Edc4, Enhancer of mRNA-decapping protein 4, Mus musculus (entries 1 to 203 of 406)

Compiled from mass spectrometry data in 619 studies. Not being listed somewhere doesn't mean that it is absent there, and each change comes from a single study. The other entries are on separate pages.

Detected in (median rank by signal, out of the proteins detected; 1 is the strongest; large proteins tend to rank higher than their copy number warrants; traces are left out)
  mini-oocytes | no. 100 of 6000 (1 study)
  full-grown oocytes | no. 240 of 3200 (2 studies, 190 to 300)
  spermatogonia | no. 340 of 5900 (2 studies, 290 to 380)
  spermatocytes | no. 370 of 7000 (1 study)
  activated CD4+ T cells | no. 320 of 4600 (2 studies, 210 to 420)
  round spermatids | no. 380 of 6100 (2 studies, 170 to 580)
  germinal vesicle oocytes | no. 340 of 3800 (2 studies, 320 to 370)
  MII oocytes | no. 340 of 3800 (4 studies, 290 to 700)
  late 2-cell embryo | no. 420 of 5200 (2 studies, 320 to 520)
  1-cell embryo | no. 270 of 2000 (2 studies, 220 to 310)
  late 1-cell embryo | no. 450 of 5200 (2 studies, 330 to 570)
  2-cell embryo | no. 280 of 1800 (2 studies, 250 to 310)
  embryo | no. 500 of 5400 (2 studies, 300 to 700)
  blood myeloid cells | no. 540 of 6000 (1 study)
  B16-F10 cells | no. 620 of 7400 (1 study)
  fibroblasts | no. 610 of 6400 (2 studies, 500 to 730)
  MutuDC cells | no. 620 of 6400 (1 study)
  cortical neurons (Mus musculus with West Nile virus) | no. 540 of 4800 (1 study)
  testis | no. 580 of 5500 (8 studies, middle half 420 to 1000)
  4-cell embryo | no. 330 of 1700 (4 studies, 280 to 350)
  8-cell embryo | no. 350 of 1900 (4 studies, 310 to 370)
  blastocyst | no. 540 of 4300 (4 studies, 520 to 1500)
  Paneth cells (Mus musculus with Salmonella enterica) | no. 560 of 4600 (1 study)
  Paneth cells | no. 570 of 4600 (1 study)
  metaphase II oocytes | no. 340 of 1600 (1 study)
  activated B cells | no. 750 of 7800 (2 studies, 720 to 790)
  retinal progenitor cells | no. 600 of 4700 (1 study)
  somites | no. 760 of 7500 (1 study)
  CGR8 cells | no. 690 of 6000 (1 study)
  blood progenitor cells | no. 810 of 8300 (1 study)
  morula | no. 440 of 2400 (4 studies, 380 to 1700)
  anterior presomitic mesoderm | no. 790 of 7500 (1 study)
  posterior presomitic mesoderm | no. 810 of 7400 (1 study)
  T cells | no. 740 of 6100 (3 studies, 600 to 1500)
  lineage-negative bone marrow cells | no. 610 of 4000 (1 study)
  head | no. 760 of 5800 (1 study)
  oocytes | no. 450 of 2000 (7 studies, 250 to 680)
  pluripotent stem cells | no. 840 of 7000 (1 study)
  embryo head | no. 870 of 7400 (1 study)
  iKras PDAC cells | no. 720 of 5100 (1 study)
  LM3 cells | no. 800 of 5800 (1 study)
  mIMCD-3 cells | no. 770 of 5100 (2 studies, 700 to 840)
  Th2 cells | no. 920 of 7200 (2 studies, 850 to 1000)
  cytotoxic T cells | no. 890 of 6600 (5 studies, 790 to 1100)
  Ba/F3 cells | no. 780 of 4900 (3 studies, 760 to 820)
  forebrain excitatory neurons | no. 770 of 4700 (1 study)
  KPK cells | no. 680 of 3700 (1 study)
  spleen B cells | no. 890 of 5900 (2 studies, 830 to 950)
  lymph node T cells | no. 970 of 7000 (1 study)
  neural progenitor cells | no. 800 of 4600 (2 studies, 710 to 880)
  pericytes | no. 830 of 5000 (1 study)
  NSC-34 cells | no. 940 of 6300 (1 study)
  embryonic cerebral cortex | no. 930 of 6200 (2 studies, 700 to 1200)
  ML-1 cells | no. 1000 of 7000 (1 study)
  bone marrow pro/pre-B cells | no. 780 of 4200 (1 study)
  gastruloids | no. 870 of 5000 (1 study)
  embryonic stem cells | no. 860 of 4900 (26 studies, middle half 670 to 1100)
  LLC cells | no. 910 of 5500 (1 study)
  hepatoma cells | no. 1200 of 8600 (1 study)
  AML cells | no. 970 of 5600 (1 study)
  muscle satellite cells | no. 670 of 2700 (1 study)
  neocortex | no. 930 of 5100 (1 study)
  calvarial osteoblasts | no. 900 of 4800 (1 study)
  lung fibroblasts | no. 1100 of 7100 (1 study)
  spleen T cells | no. 760 of 3300 (1 study)
  kidney medullary cells | no. 860 of 4200 (1 study)
  B cells | no. 1000 of 6000 (3 studies, 1000 to 1400)
  B16 cells | no. 1000 of 5600 (1 study)
  cortical astrocytes | no. 1100 of 6500 (1 study)
  ovary | no. 1100 of 6900 (2 studies, 870 to 1400)
  neural stem cells | no. 860 of 4000 (3 studies, 710 to 1400)
  Hepa 1-6 cells | no. 1200 of 7800 (1 study)
  Hoxb8 progenitor cells | no. 950 of 4800 (1 study)
  CD4+ T cells | no. 1200 of 7100 (7 studies, 520 to 1800)
  bEnd.3 cells | no. 1000 of 5300 (2 studies, 850 to 1200)
  NCU10K cells | no. 850 of 3600 (1 study)
  ileum | no. 1100 of 6100 (1 study)
  distal colon | no. 1100 of 6000 (1 study)
  spinal cord neural stem cells | no. 1000 of 5400 (1 study)
  CLU177 cells | no. 930 of 4100 (1 study)
  liver endothelial cells | no. 930 of 4100 (1 study)
  colon epithelium (Mus musculus with Citrobacter rodentium) | no. 1200 of 6300 (1 study)
  lung adenocarcinoma cells | no. 1100 of 5500 (1 study)
  activated splenocytes | no. 1000 of 5000 (1 study)
  proximal colon | no. 1200 of 5900 (1 study)
  NIH-3T3 cells | no. 1000 of 4900 (7 studies, 640 to 1500)
  N9 microglia | no. 1200 of 6300 (1 study)
  tenocytes | no. 1200 of 6200 (1 study)
  skin fibroblasts | no. 1100 of 5400 (1 study)
  Neuro-2a cells | no. 1300 of 6900 (3 studies, 960 to 1500)
  oocytes and preimplantation embryos | no. 780 of 2600 (1 study)
  CD8+ T cells | no. 1300 of 6500 (15 studies, middle half 910 to 1500)
  MH22a cells | no. 1300 of 6300 (1 study)
  KP-1 cells | no. 970 of 3600 (1 study)
  MEF cells | no. 1200 of 5100 (1 study)
  podocytes | no. 1200 of 5500 (2 studies, 920 to 1500)
  pancreatic epithelial cells | no. 1200 of 5400 (1 study)
  Pfa1 cells | no. 1100 of 4100 (1 study)
  IMG microglial cells | no. 1500 of 7700 (2 studies)
  MIN6 cells | no. 1300 of 5600 (2 studies, 710 to 1800)
  preMegE bone marrow progenitors | no. 1100 of 4200 (1 study)
  embryonic fibroblasts | no. 1200 of 4800 (26 studies, middle half 840 to 1500)
  preCFU-E bone marrow progenitors | no. 1100 of 4400 (1 study)
  MPC3 cells | no. 860 of 2500 (1 study)
  spinal cord stem cell cultures | no. 1200 of 4900 (1 study)
  cortical thymic epithelial cells | no. 930 of 2900 (1 study)
  inhibitory forebrain neurons | no. 1100 of 3800 (1 study)
  primary neurons | no. 1700 of 9200 (1 study)
  glomeruli | no. 1700 of 9700 (1 study)
  E0771 cells | no. 1400 of 6000 (1 study)
  femur | no. 1400 of 6200 (1 study)
  pelvis | no. 1400 of 6100 (1 study)
  naive CD4+ T cells | no. 1100 of 3500 (4 studies, 760 to 1700)
  diaphragm | no. 1400 of 6100 (1 study)
  dentate gyrus granule cell layer | no. 1100 of 3700 (1 study)
  forearm bone | no. 1500 of 6400 (1 study)
  C2C12 cells | no. 1600 of 7200 (1 study)
  thymus | no. 1600 of 7800 (3 studies, 1200 to 1900)
  T-cell blasts | no. 1200 of 4100 (1 study)
  BV-2 cells | no. 1400 of 6100 (4 studies, 1000 to 2300)
  induced regulatory T cells | no. 1100 of 3800 (1 study)
  neuroblastoma tumor | no. 1700 of 8200 (2 studies, 1100 to 2300)
  kidney glomerulus | no. 1800 of 8800 (1 study)
  liver sinusoidal endothelial cells | no. 1500 of 6500 (1 study)
  tail tendon | no. 910 of 2300 (1 study)
  mesangial cells | no. 1100 of 3500 (1 study)
  mast cells | no. 1500 of 6600 (1 study)
  bone marrow-derived macrophages | no. 1400 of 5100 (11 studies, middle half 1100 to 1800)
  mammary tumor cells | no. 1000 of 2700 (1 study)
  cardiac outflow tract | no. 1500 of 6200 (1 study)
  naive CD8+ T cells | no. 1300 of 4700 (2 studies, 1300 to 1400)
  cortical neurons | no. 1400 of 5200 (8 studies, middle half 1000 to 1600)
  pancreatic islets | no. 1500 of 5900 (5 studies, 1300 to 2900)
  glomerular endothelial cells | no. 1200 of 4000 (1 study)
  primary myoblasts | no. 1400 of 5000 (2 studies, 1300 to 1400)
  muscle stem cells | no. 1500 of 5900 (2 studies, 1000 to 2000)
  spinal cord macrophages | no. 1800 of 8400 (1 study)
  calvaria | no. 1400 of 4600 (1 study)
  lung tumor | no. 1400 of 5000 (2 studies, 1400 to 1500)
  AML12 cells | no. 1300 of 4100 (3 studies, 1000 to 1600)
  colon epithelial cells | no. 1400 of 4700 (5 studies, 730 to 2200)
  reticulocytes | no. 930 of 2000 (1 study)
  glomerulus | no. 1700 of 6100 (3 studies, 1600 to 2300)
  thoracic aorta | no. 1900 of 7900 (1 study)
  immortalized macrophages | no. 1500 of 4900 (1 study)
  BMA3.1A7 cells | no. 1600 of 5500 (1 study)
  intestinal organoids | no. 1600 of 5300 (2 studies, 1500 to 1700)
  cortex | no. 1800 of 6700 (1 study)
  macrophages | no. 1600 of 5500 (2 studies, 1500 to 1800)
  Hoxb8-derived neutrophils | no. 1400 of 3900 (1 study)
  dentate gyrus | no. 1400 of 3800 (2 studies, 1200 to 1600)
  heart left ventricle | no. 1500 of 4700 (2 studies, 1100 to 2000)
  preosteoclasts | no. 1700 of 5600 (1 study)
  C2C12 myotubes | no. 1400 of 3700 (4 studies, 1300 to 2000)
  Th17 cells | no. 1500 of 4600 (2 studies, 900 to 2200)
  hippocampal neurons | no. 2000 of 7300 (2 studies, 1800 to 2100)
  marginal zone B cells | no. 1600 of 4900 (1 study)
  γδT17 cells | no. 1800 of 6100 (1 study)
  cardiac endothelial cells | no. 1100 of 2100 (1 study)
  splenic marginal zone B cells | no. 1600 of 4900 (1 study)
  spleen | no. 1800 of 6300 (12 studies, middle half 1700 to 2100)
  3T3-L1 adipocytes | no. 1300 of 3000 (1 study)
  neural retina | no. 1800 of 6200 (2 studies, 1800 to 1900)
  back skin | no. 1400 of 3600 (1 study)
  pre-B cells | no. 1300 of 3000 (2 studies, 1100 to 1500)
  bone marrow monocytes | no. 1500 of 4100 (1 study)
  dorsal root ganglion | no. 2100 of 7900 (3 studies, 1900 to 2200)
  RAW264.7 cells (Mus musculus with Streptococcus suis) | no. 1300 of 2800 (1 study)
  osteoclasts | no. 1400 of 3400 (1 study)
  leukemia stem cells | no. 1900 of 6100 (2 studies, 1800 to 2000)
  cortical cultures | no. 1300 of 2700 (2 studies, 560 to 2000)
  astrocytes | no. 2000 of 6800 (2 studies, 1000 to 3000)
  RAW264.7 cells | no. 1700 of 4900 (5 studies, 980 to 1900)
  bone marrow neutrophils | no. 1600 of 4000 (3 studies, 1200 to 2100)
  bone marrow | no. 1700 of 4400 (4 studies, 1100 to 2200)
  skin | no. 1900 of 5400 (2 studies, 1700 to 2100)
  paw skin | no. 2100 of 6900 (2 studies, 2000 to 2300)
  forepaw | no. 1500 of 3500 (1 study)
  cortical cultures (Mus musculus with Human alphaherpesvirus 1) | no. 1700 of 4100 (1 study)
  retina | no. 1800 of 4500 (10 studies, middle half 1400 to 2100)
  lung tumor-derived cells | no. 1100 of 1800 (1 study)
  mixed forebrain culture | no. 1500 of 3300 (1 study)
  cecal submucosal edema | no. 1200 of 2100 (1 study)
  hepatocytes | no. 2300 of 7100 (2 studies, 1600 to 3000)
  small cell lung cancer cells | no. 2000 of 5700 (1 study)
  J774A.1 cells | no. 2100 of 5900 (1 study)
  liver-recruited macrophages | no. 1800 of 4600 (1 study)
  alveolar type 2 cells | no. 1700 of 3700 (1 study)
  forebrain | no. 2400 of 7600 (1 study)
  natural killer cells | no. 1800 of 4600 (2 studies, 1800 to 1900)
  activated T cells | no. 1300 of 2300 (1 study)
  thalamus | no. 2600 of 8800 (1 study)
  lung | no. 2100 of 5700 (18 studies, middle half 1800 to 2500)
  stomach | no. 2400 of 7700 (3 studies, 2400 to 3000)
  bone marrow-derived dendritic cells | no. 1500 of 2900 (2 studies, 1400 to 1600)
  peritoneal exudate cells | no. 1900 of 4700 (1 study)
  abscess interface (Mus musculus with Staphylococcus aureus) | no. 1300 of 2200 (1 study)
  hematopoietic progenitor cells | no. 2300 of 6600 (1 study)
  reprogrammed hepatocytes | no. 1700 of 3800 (1 study)
  right atrium | no. 2100 of 5500 (2 studies, 2000 to 2200)
  cortico-hippocampal neurons | no. 1700 of 3800 (1 study)
  blood basophils | no. 1700 of 3700 (1 study)
  immortalized bone marrow-derived macrophages | no. 1900 of 4400 (5 studies, 930 to 2100)